PAP17, Purple acid phosphatase 17 in Arabidopsis thaliana

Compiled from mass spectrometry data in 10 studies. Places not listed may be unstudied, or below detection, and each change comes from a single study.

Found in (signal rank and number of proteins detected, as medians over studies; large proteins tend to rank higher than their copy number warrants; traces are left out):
  cultured cells	no. 440 of 3500 (1 study)
  mature pollen	no. 1400 of 3700 (1 study)
  leaf	no. 2200 of 3700 (1 study)
  whole plant	no. 4300 of 7700 (2 studies, 3400 to 5300)

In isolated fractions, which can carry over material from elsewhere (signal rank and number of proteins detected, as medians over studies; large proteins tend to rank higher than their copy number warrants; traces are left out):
  pollen, mitochondria	no. 260 of 880 (1 study)

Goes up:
  gnat7 knockout vs wild type [rosette leaves of 7-week-old Arabidopsis thaliana Col-0 plants grown in short days]: 2-fold (n=4)
  150 mM NaCl for 2 days vs untreated, in bes1-D [seedlings of Arabidopsis thaliana bes1-D mutant]: 8.5-fold (n=3)
  snap33-1 mutant vs wild type [12-day-old Arabidopsis thaliana seedlings]: 2.7-fold (n=3)
  carbon starvation vs control with carbon, in atg5 knockout [Arabidopsis thaliana plants]: 1.8-fold (n=4)
  nitrogen starvation vs control with nitrogen, in atg5 knockout [Arabidopsis thaliana plants]: 2.5-fold (n=4)

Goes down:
  phosphite vs phosphate-starved [Arabidopsis thaliana suspension cell cultures]: 12-fold (n=4)
  Cvi-0 vs Col-0, imbibed seeds, monosomal fraction [seeds of Arabidopsis thaliana accession Cvi-0 vs seeds of Arabidopsis thaliana accession Col-0]: 4.9-fold (n=3)
  48 h phosphate resupply vs continued phosphate starvation [shoots of Arabidopsis thaliana seedlings]: 42-fold (n=4)
  carbon starvation vs control with carbon, in atg7 knockout [Arabidopsis thaliana plants]: 1.5-fold (n=4)
  nitrogen starvation vs control with nitrogen, in atg8 nine-gene mutant [Arabidopsis thaliana plants]: 1.8-fold (n=4)